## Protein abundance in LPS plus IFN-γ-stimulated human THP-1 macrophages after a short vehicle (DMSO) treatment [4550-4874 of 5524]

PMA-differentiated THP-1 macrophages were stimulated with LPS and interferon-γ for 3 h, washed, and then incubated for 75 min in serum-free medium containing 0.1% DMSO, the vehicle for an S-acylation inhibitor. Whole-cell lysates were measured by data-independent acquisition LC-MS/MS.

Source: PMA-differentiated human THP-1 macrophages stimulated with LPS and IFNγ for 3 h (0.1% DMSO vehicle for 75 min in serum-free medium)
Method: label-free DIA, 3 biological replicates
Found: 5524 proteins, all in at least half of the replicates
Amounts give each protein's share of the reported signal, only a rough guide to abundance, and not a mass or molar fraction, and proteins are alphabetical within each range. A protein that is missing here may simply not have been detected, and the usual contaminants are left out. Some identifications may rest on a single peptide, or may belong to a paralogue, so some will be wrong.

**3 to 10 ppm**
ABI3 (ABI gene family member 3) [Q9P2A4]; ABT1 (Activator of basal transcription 1) [Q9ULW3]; ACTMAP (Actin maturation protease) [Q5BKX5]; ADARB1 (Double-stranded RNA-specific editase 1) [P78563]; ADCY7 (Adenylate cyclase type 7) [P51828]; ADCY9 (Adenylate cyclase type 9) [O60503]; ADPRH (ADP-ribosylhydrolase ARH1) [P54922]; AGRN (Agrin) [O00468]; AHNAK2 (Protein AHNAK2) [Q8IVF2]; AKAP11 (A-kinase anchor protein 11) [Q9UKA4]; AKNA (Microtubule organization protein AKNA) [Q7Z591]; ALAS1 (5-aminolevulinate synthase, non-specific, mitochondrial) [P13196]; ALKBH5 (RNA demethylase ALKBH5) [Q6P6C2]; ANAPC4 (Anaphase-promoting complex subunit 4) [Q9UJX5]; ANKRD27 (Ankyrin repeat domain-containing protein 27) [Q96NW4]; AP4B1 (AP-4 complex subunit beta-1) [Q9Y6B7]; ARHGEF10 (Rho guanine nucleotide exchange factor 10) [O15013]; ARID4B (AT-rich interactive domain-containing protein 4B) [Q4LE39]; ARL15 (ADP-ribosylation factor-like protein 15) [Q9NXU5]; ARMCX3 (Armadillo repeat-containing X-linked protein 3) [Q9UH62]; ARMH3 (Armadillo-like helical domain-containing protein 3) [Q5T2E6]; ARSD (Arylsulfatase D) [P51689].
ASXL2 (Putative Polycomb group protein ASXL2) [Q76L83]; ATF2 (Cyclic AMP-dependent transcription factor ATF-2) [P15336]; ATF6B (Cyclic AMP-dependent transcription factor ATF-6 beta) [Q99941]; AURKB (Aurora kinase B) [Q96GD4]; BACH1 (Transcription regulator protein BACH1) [O14867]; BARD1 (BRCA1-associated RING domain protein 1) [Q99728]; BET1L (BET1-like protein) [Q9NYM9]; BIN1 (Myc box-dependent-interacting protein 1) [O00499]; BLM (RecQ-like DNA helicase BLM) [P54132]; BLOC1S2 (Biogenesis of lysosome-related organelles complex 1 subunit 2) [Q6QNY1]; BLOC1S5 (Biogenesis of lysosome-related organelles complex 1 subunit 5) [Q8TDH9]; BPGM (Bisphosphoglycerate mutase) [P07738]; BUB1B (Mitotic checkpoint serine/threonine-protein kinase BUB1 beta) [O60566]; C1orf122 (Uncharacterized protein C1orf122) [Q6ZSJ8]; C1QC (Complement C1q subcomponent subunit C) [P02747]; C8orf82 (UPF0598 protein C8orf82) [Q6P1X6]; CAB39L (Calcium-binding protein 39-like) [Q9H9S4]; CACTIN (Splicing factor Cactin) [Q8WUQ7]; CALHM6 (Calcium homeostasis modulator protein 6) [Q5R3K3]; CASC3 (Protein CASC3) [O15234]; CBX4 (E3 SUMO-protein ligase CBX4) [O00257]; CCDC6 (Coiled-coil domain-containing protein 6) [Q16204].
CCNYL1 (Cyclin-Y-like protein 1) [Q8N7R7]; CD180 (CD180 antigen) [Q99467]; CDC37L1 (Hsp90 co-chaperone Cdc37-like 1) [Q7L3B6]; CEP250 (Centrosome-associated protein CEP250) [Q9BV73]; CEP350 (Centrosome-associated protein 350) [Q5VT06]; CEP85 (Centrosomal protein of 85 kDa) [Q6P2H3]; CFD (Complement factor D) [P00746]; CHUK (Inhibitor of nuclear factor kappa-B kinase subunit alpha) [O15111]; CIZ1 (Cip1-interacting zinc finger protein) [Q9ULV3]; CLK3 (Dual specificity protein kinase CLK3) [P49761]; CLN5 (Bis(monoacylglycero)phosphate synthase CLN5) [O75503]; CNNM4 (Metal transporter CNNM4) [Q6P4Q7]; CNOT6L (CCR4-NOT transcription complex subunit 6-like) [Q96LI5]; COG8 (Conserved oligomeric Golgi complex subunit 8) [Q96MW5]; COL6A2 (Collagen alpha-2(VI) chain) [P12110]; COMMD5 (COMM domain-containing protein 5) [Q9GZQ3]; CYB561D2 (Transmembrane reductase CYB561D2) [O14569]; DAPK1 (Death-associated protein kinase 1) [P53355]; DAPK3 (Death-associated protein kinase 3) [O43293]; DCAF6 (DDB1- and CUL4-associated factor 6) [Q58WW2]; DCP2 (m7GpppN-mRNA hydrolase) [Q8IU60]; DDHD2 (Triacylglycerol hydrolase DDHD2) [O94830].
DENND1A (DENN domain-containing protein 1A) [Q8TEH3]; DENND4C (DENN domain-containing protein 4C) [Q5VZ89]; DHDDS (Dehydrodolichyl diphosphate synthase complex subunit DHDDS) [Q86SQ9]; DHRS1 (Dehydrogenase/reductase SDR family member 1) [Q96LJ7]; DHX58 (ATP-dependent RNA helicase DHX58) [Q96C10]; DNASE1L1 (Deoxyribonuclease-1-like 1) [P49184]; DOCK4 (Dedicator of cytokinesis protein 4) [Q8N1I0]; DTD1 (D-aminoacyl-tRNA deacylase 1) [Q8TEA8]; DTNBP1 (Dysbindin) [Q96EV8]; DYRK1A (Dual specificity tyrosine-phosphorylation-regulated kinase 1A) [Q13627]; EAF1 (ELL-associated factor 1) [Q96JC9]; EARS2 (Nondiscriminating glutamyl-tRNA synthetase EARS2, mitochondrial) [Q5JPH6]; EEF1AKMT2 (EEF1A lysine methyltransferase 2) [Q5JPI9]; ELP2 (Elongator complex protein 2) [Q6IA86]; EPC1 (Enhancer of polycomb homolog 1) [Q9H2F5]; ERCC1 (DNA excision repair protein ERCC-1) [P07992]; ERCC2 (General transcription and DNA repair factor IIH helicase subunit XPD) [P18074]; ERCC4 (DNA repair endonuclease XPF) [Q92889]; ERCC5 (DNA excision repair protein ERCC-5) [P28715]; ESS2 (Splicing factor ESS-2 homolog) [Q96DF8]; ETV6 (Transcription factor ETV6) [P41212]; EXD2 (Exonuclease 3'-5' domain-containing protein 2) [Q9NVH0].
EXOC6B (Exocyst complex component 6B) [Q9Y2D4]; EXOG (Nuclease EXOG, mitochondrial) [Q9Y2C4]; EYA3 (Protein phosphatase EYA3) [Q99504]; FAM111A (Serine protease FAM111A) [Q96PZ2]; FAM120B (Constitutive coactivator of peroxisome proliferator-activated receptor gamma) [Q96EK7]; FBN2 (Fibrillin-2) [P35556]; FBXO3 (F-box only protein 3) [Q9UK99]; FCSK (L-fucose kinase) [Q8N0W3]; FEZ2 (Fasciculation and elongation protein zeta-2) [Q9UHY8]; FGGY (FGGY carbohydrate kinase domain-containing protein) [Q96C11]; FHIP2A (FHF complex subunit HOOK interacting protein 2A) [Q5W0V3]; FKBP7 (Peptidyl-prolyl cis-trans isomerase FKBP7) [Q9Y680]; FLVCR1 (Choline/ethanolamine transporter FLVCR1) [Q9Y5Y0]; GAB2 (GRB2-associated-binding protein 2) [Q9UQC2]; GAN (Gigaxonin) [Q9H2C0]; GEMIN7 (Gem-associated protein 7) [Q9H840]; GIMAP2 (GTPase IMAP family member 2) [Q9UG22]; GLT8D1 (Glycosyltransferase 8 domain-containing protein 1) [Q68CQ7]; GMEB1 (Glucocorticoid modulatory element-binding protein 1) [Q9Y692]; GNA11 (Guanine nucleotide-binding protein subunit alpha-11) [P29992]; GNL3L (Guanine nucleotide-binding protein-like 3-like protein) [Q9NVN8]; GON4L (GON-4-like protein) [Q3T8J9].
GPA33 (Cell surface A33 antigen) [Q99795]; GPATCH1 (G patch domain-containing protein 1) [Q9BRR8]; GSTCD (Glutathione S-transferase C-terminal domain-containing protein) [Q8NEC7]; GTF2H3 (General transcription factor IIH subunit 3) [Q13889]; GTF2H4 (General transcription factor IIH subunit 4) [Q92759]; GTPBP2 (GTP-binding protein 2) [Q9BX10]; GTSE1 (G2 and S phase-expressed protein 1) [Q9NYZ3]; HAUS3 (HAUS augmin-like complex subunit 3) [Q68CZ6]; HECA (Headcase protein homolog) [Q9UBI9]; HECTD4 (Probable E3 ubiquitin-protein ligase HECTD4) [Q9Y4D8]; HMBOX1 (Homeobox-containing protein 1) [Q6NT76]; HMCES (Abasic site processing protein HMCES) [Q96FZ2]; HPS5 (BLOC-2 complex member HPS5) [Q9UPZ3]; HPS6 (BLOC-2 complex member HPS6) [Q86YV9]; HSCB (Iron-sulfur cluster co-chaperone protein HscB) [Q8IWL3]; HUS1 (Checkpoint protein HUS1) [O60921]; IFNGR1 (Interferon gamma receptor 1) [P15260]; IGFBP3 (Insulin-like growth factor-binding protein 3) [P17936]; IKBKE (Inhibitor of nuclear factor kappa-B kinase subunit epsilon) [Q14164]; INO80 (Chromatin-remodeling ATPase INO80) [Q9ULG1]; IP6K1 (Inositol hexakisphosphate kinase 1) [Q92551]; IPO13 (Importin-13) [O94829].
IRAK3 (Interleukin-1 receptor-associated kinase 3) [Q9Y616]; IRF2 (Interferon regulatory factor 2) [P14316]; KAT5 (Histone acetyltransferase KAT5) [Q92993]; KCNJ2 (Inward rectifier potassium channel 2) [P63252]; KDM6B (Lysine-specific demethylase 6B) [O15054]; KIF15 (Kinesin-like protein KIF15) [Q9NS87]; KMT2A (Histone-lysine N-methyltransferase 2A) [Q03164]; KNL1 (Outer kinetochore KNL1 complex subunit KNL1) [Q8NG31]; LAGE3 (EKC/KEOPS complex subunit LAGE3) [Q14657]; LILRB1 (Leukocyte immunoglobulin-like receptor subfamily B member 1) [Q8NHL6]; LILRB4 (Leukocyte immunoglobulin-like receptor subfamily B member 4) [Q8NHJ6]; LIN54 (Protein lin-54 homolog) [Q6MZP7]; LRP8 (Low-density lipoprotein receptor-related protein 8) [Q14114]; LZTR1 (Leucine-zipper-like transcriptional regulator 1) [Q8N653]; MAP3K7 (Mitogen-activated protein kinase kinase kinase 7) [O43318]; MAP4K2 (Mitogen-activated protein kinase kinase kinase kinase 2) [Q12851]; MAPK7 (Mitogen-activated protein kinase 7) [Q13164]; MAST2 (Microtubule-associated serine/threonine-protein kinase 2) [Q6P0Q8]; MBD4 (Methyl-CpG-binding domain protein 4) [O95243]; MCOLN1 (Mucolipin-1) [Q9GZU1]; MCRIP2 (MAPK regulated corepressor interacting protein 2) [Q9BUT9]; MDP1 (Magnesium-dependent phosphatase 1) [Q86V88].
MED13 (Mediator of RNA polymerase II transcription subunit 13) [Q9UHV7]; MED4 (Mediator of RNA polymerase II transcription subunit 4) [Q9NPJ6]; METTL2A (tRNA N(3)-cytidine methyltransferase METTL2A) [Q96IZ6]; MGLL (Monoglyceride lipase) [Q99685]; MGME1 (Mitochondrial genome maintenance exonuclease 1) [Q9BQP7]; MGMT (Methylated-DNA--protein-cysteine methyltransferase) [P16455]; MIB1 (E3 ubiquitin-protein ligase MIB1) [Q86YT6]; MMS19 (MMS19 nucleotide excision repair protein homolog) [Q96T76]; MPEG1 (Macrophage-expressed gene 1 protein) [Q2M385]; MRM2 (rRNA methyltransferase 2, mitochondrial) [Q9UI43]; MRPS18C (Small ribosomal subunit protein bS18m) [Q9Y3D5]; MSRB2 (Methionine-R-sulfoxide reductase B2, mitochondrial) [Q9Y3D2]; MT-ND5 (NADH-ubiquinone oxidoreductase chain 5) [P03915]; MTMR3 (Phosphatidylinositol-3,5-bisphosphate 3-phosphatase MTMR3) [Q13615]; MTNAP1 (Mitochondrial nucleoid-associated protein 1) [Q9BSJ5]; MVK (Mevalonate kinase) [Q03426]; NAAA (N-acylethanolamine-hydrolyzing acid amidase) [Q02083]; NEPRO (Nucleolus and neural progenitor protein) [Q6NW34]; NFIC (Nuclear factor 1 C-type) [P08651]; NFRKB (Nuclear factor related to kappa-B-binding protein) [Q6P4R8]; NFX1 (Transcriptional repressor NF-X1) [Q12986]; NKAP (NF-kappa-B-activating protein) [Q8N5F7].
NKTR (NK-tumor recognition protein) [P30414]; NR2C2 (Nuclear receptor subfamily 2 group C member 2) [P49116]; NSD2 (Histone-lysine N-methyltransferase NSD2) [O96028]; NSL1 (Kinetochore-associated protein NSL1 homolog) [Q96IY1]; NSMCE3 (Non-structural maintenance of chromosomes element 3 homolog) [Q96MG7]; NXN (Nucleoredoxin) [Q6DKJ4]; OCIAD2 (OCIA domain-containing protein 2) [Q56VL3]; ORC1 (Origin recognition complex subunit 1) [Q13415]; ORC4 (Origin recognition complex subunit 4) [O43929]; PALS2 (Protein PALS2) [Q9NZW5]; PAN3 (PAN2-PAN3 deadenylation complex subunit PAN3) [Q58A45]; PARS2 (Probable proline--tRNA ligase, mitochondrial) [Q7L3T8]; PCLAF (PCNA-associated factor) [Q15004]; PDE4DIP (Myomegalin) [Q5VU43]; PDF (Peptide deformylase, mitochondrial) [Q9HBH1]; PDK1 ([Pyruvate dehydrogenase (acetyl-transferring)] kinase isozyme 1, mitochondrial) [Q15118]; PEX26 (Peroxisome assembly protein 26) [Q7Z412]; PEX3 (Peroxisomal biogenesis factor 3) [P56589]; PHACTR4 (Phosphatase and actin regulator 4) [Q8IZ21]; PHF14 (PHD finger protein 14) [O94880]; PHF8 (Histone lysine demethylase PHF8) [Q9UPP1]; PHKA2 (Phosphorylase b kinase regulatory subunit alpha, liver isoform) [P46019].
PI4K2B (Phosphatidylinositol 4-kinase type 2-beta) [Q8TCG2]; PIAS1 (E3 SUMO-protein ligase PIAS1) [O75925]; PLEKHM2 (Pleckstrin homology domain-containing family M member 2) [Q8IWE5]; POLE (DNA polymerase epsilon catalytic subunit A) [Q07864]; POLG (DNA polymerase subunit gamma-1) [P54098]; POLR3B (DNA-directed RNA polymerase III subunit RPC2) [Q9NW08]; POLR3E (DNA-directed RNA polymerase III subunit RPC5) [Q9NVU0]; PPFIBP2 (Liprin-beta-2) [Q8ND30]; PPM1H (Protein phosphatase 1H) [Q9ULR3]; PRDM10 (PR domain zinc finger protein 10) [Q9NQV6]; PROSER1 (Proline and serine-rich protein 1) [Q86XN7]; PRR11 (Proline-rich protein 11) [Q96HE9]; PXMP2 (Peroxisomal membrane protein 2) [Q9NR77]; QSOX1 (Sulfhydryl oxidase 1) [O00391]; R3HCC1 (R3H and coiled-coil domain-containing protein 1) [Q9Y3T6]; RAB20 (Ras-related protein Rab-20) [Q9NX57]; RABL2A/RABL2B (Rab-like protein 2A) [Q9UBK7]; RASA2 (Ras GTPase-activating protein 2) [Q15283]; RB1CC1 (RB1-inducible coiled-coil protein 1) [Q8TDY2]; RBM45 (RNA-binding protein 45) [Q8IUH3]; RBMX2 (RNA-binding motif protein, X-linked 2) [Q9Y388]; REEP3 (Receptor expression-enhancing protein 3) [Q6NUK4].
REEP6 (Receptor expression-enhancing protein 6) [Q96HR9]; REPIN1 (DNA-binding protein REPIN1) [Q9BWE0]; RETREG2 (Reticulophagy regulator 2) [Q8NC44]; RICTOR (Rapamycin-insensitive companion of mTOR) [Q6R327]; RINL (Ras and Rab interactor-like protein) [Q6ZS11]; RIPOR1 (Rho family-interacting cell polarization regulator 1) [Q6ZS17]; RNF126 (E3 ubiquitin-protein ligase RNF126) [Q9BV68]; RNF130 (E3 ubiquitin-protein ligase RNF130) [Q86XS8]; RNF149 (E3 ubiquitin-protein ligase RNF149) [Q8NC42]; RP9 (Retinitis pigmentosa 9 protein) [Q8TA86]; RPUSD4 (Pseudouridylate synthase RPUSD4, mitochondrial) [Q96CM3]; RRAD (GTP-binding protein RAD) [P55042]; RREB1 (Ras-responsive element-binding protein 1) [Q92766]; RSPRY1 (RING finger and SPRY domain-containing protein 1) [Q96DX4]; RSRC1 (Serine/Arginine-related protein 53) [Q96IZ7]; RYBP (RING1 and YY1-binding protein) [Q8N488]; SAMD4B (Protein Smaug homolog 2) [Q5PRF9]; SBF1 (Myotubularin-related protein 5) [O95248]; SCAP (Sterol regulatory element-binding protein cleavage-activating protein) [Q12770]; SDC4 (Syndecan-4) [P31431]; SECTM1 (Secreted and transmembrane protein 1) [Q8WVN6]; SENP3 (Sentrin-specific protease 3) [Q9H4L4].
SETD2 (Histone-lysine N-methyltransferase SETD2) [Q9BYW2]; SEZ6L2 (Seizure 6-like protein 2) [Q6UXD5]; SIK3 (Serine/threonine-protein kinase SIK3) [Q9Y2K2]; SLC12A4 (Solute carrier family 12 member 4) [Q9UP95]; SLC12A7 (Solute carrier family 12 member 7) [Q9Y666]; SLC1A3 (Excitatory amino acid transporter 1) [P43003]; SLC25A30 (Kidney mitochondrial carrier protein 1) [Q5SVS4]; SLC2A13 (Proton myo-inositol cotransporter) [Q96QE2]; SLC35A1 (CMP-sialic acid transporter) [P78382]; SLC39A14 (Metal cation symporter ZIP14) [Q15043]; SLC5A6 (Sodium-dependent multivitamin transporter) [Q9Y289]; SMPDL3A (Cyclic GMP-AMP phosphodiesterase SMPDL3A) [Q92484]; SMYD5 (Protein-lysine N-trimethyltransferase SMYD5) [Q6GMV2]; SNTB2 (Beta-2-syntrophin) [Q13425]; SNX13 (Sorting nexin-13) [Q9Y5W8]; SNX14 (Sorting nexin-14) [Q9Y5W7]; SOWAHD (Ankyrin repeat domain-containing protein SOWAHD) [A6NJG2]; SPAG1 (Sperm-associated antigen 1) [Q07617]; SPAG5 (Sperm-associated antigen 5) [Q96R06]; SPG11 (Spatacsin) [Q96JI7]; SRBD1 (S1 RNA-binding domain-containing protein 1) [Q8N5C6]; SSBP3 (Single-stranded DNA-binding protein 3) [Q9BWW4].
TAF6L (TAF6-like RNA polymerase II p300/CBP-associated factor-associated factor 65 kDa subunit 6L) [Q9Y6J9]; TAGAP (T-cell activation Rho GTPase-activating protein) [Q8N103]; TANC1 (Protein TANC1) [Q9C0D5]; TBC1D24 (TBC1 domain family member 24) [Q9ULP9]; TBCEL (Tubulin-specific chaperone cofactor E-like protein) [Q5QJ74]; TCF20 (Transcription factor 20) [Q9UGU0]; TCF25 (Ribosome quality control complex subunit TCF25) [Q9BQ70]; TDP1 (Tyrosyl-DNA phosphodiesterase 1) [Q9NUW8]; TEP1 (Telomerase protein component 1) [Q99973]; TEX10 (Testis-expressed protein 10) [Q9NXF1]; TGFBR1 (TGF-beta receptor type-1) [P36897]; TGFBRAP1 (Transforming growth factor-beta receptor-associated protein 1) [Q8WUH2]; TGS1 (Trimethylguanosine synthase) [Q96RS0]; THG1L (Probable tRNA(His) guanylyltransferase) [Q9NWX6]; TIMELESS (Protein timeless homolog) [Q9UNS1]; TIMM17B (Mitochondrial import inner membrane translocase subunit Tim17-B) [O60830]; TLR1 (Toll-like receptor 1) [Q15399]; TMEM160 (Transmembrane protein 160) [Q9NX00]; TMEM59 (Transmembrane protein 59) [Q9BXS4]; TNIP1 (TNFAIP3-interacting protein 1) [Q15025]; TNRC6B (Trinucleotide repeat-containing gene 6B protein) [Q9UPQ9]; TOPBP1 (DNA topoisomerase 2-binding protein 1) [Q92547].
TP53BP2 (Apoptosis-stimulating of p53 protein 2) [Q13625]; TPST2 (Protein-tyrosine sulfotransferase 2) [O60704]; TRIM14 (Tripartite motif-containing protein 14) [Q14142]; TRIM26 (Tripartite motif-containing protein 26) [Q12899]; TRIM36 (E3 ubiquitin-protein ligase TRIM36) [Q9NQ86]; TRIM38 (E3 ubiquitin-protein ligase TRIM38) [O00635]; TRMT10A (tRNA methyltransferase 10 homolog A) [Q8TBZ6]; TRMT61B (tRNA (adenine(58)-N(1))-methyltransferase, mitochondrial) [Q9BVS5]; TTC17 (Tetratricopeptide repeat protein 17) [Q96AE7]; TTC7A (Tetratricopeptide repeat protein 7A) [Q9ULT0]; TTI2 (TELO2-interacting protein 2) [Q6NXR4]; TTK (Dual specificity protein kinase TTK) [P33981]; TUBB2A (Tubulin beta-2A chain) [Q13885]; UPRT (Uracil phosphoribosyltransferase homolog) [Q96BW1]; USP11 (Ubiquitin carboxyl-terminal hydrolase 11) [P51784]; USP34 (Ubiquitin carboxyl-terminal hydrolase 34) [Q70CQ2]; VCAN (Versican core protein) [P13611]; VPS37B (Vacuolar protein sorting-associated protein 37B) [Q9H9H4]; VPS50 (Syndetin) [Q96JG6]; VPS51 (Vacuolar protein sorting-associated protein 51 homolog) [Q9UID3]; VPS8 (Vacuolar protein sorting-associated protein 8 homolog) [Q8N3P4]; VWA5A (von Willebrand factor A domain-containing protein 5A) [O00534].
WDR24 (GATOR2 complex protein WDR24) [Q96S15]; WDR47 (WD repeat-containing protein 47) [O94967]; WDR48 (WD repeat-containing protein 48) [Q8TAF3]; WDR7 (WD repeat-containing protein 7) [Q9Y4E6]; WDR89 (WD repeat-containing protein 89) [Q96FK6]; YPEL5 (Protein yippee-like 5) [P62699]; YRDC (Threonylcarbamoyl-AMP synthase) [Q86U90]; YTHDC2 (3'-5' RNA helicase YTHDC2) [Q9H6S0]; ZBED1 (E3 SUMO-protein ligase ZBED1) [O96006]; ZC3HAV1L (Zinc finger CCCH-type antiviral protein 1-like) [Q96H79]; ZCCHC3 (Zinc finger CCHC domain-containing protein 3) [Q9NUD5]; ZDHHC3 (Palmitoyltransferase ZDHHC3) [Q9NYG2]; ZFYVE26 (Zinc finger FYVE domain-containing protein 26) [Q68DK2]; ZMIZ2 (Zinc finger MIZ domain-containing protein 2) [Q8NF64]; ZNF106 (Zinc finger protein 106) [Q9H2Y7]; ZNF330 (Zinc finger protein 330) [Q9Y3S2]; ZNF592 (Zinc finger protein 592) [Q92610].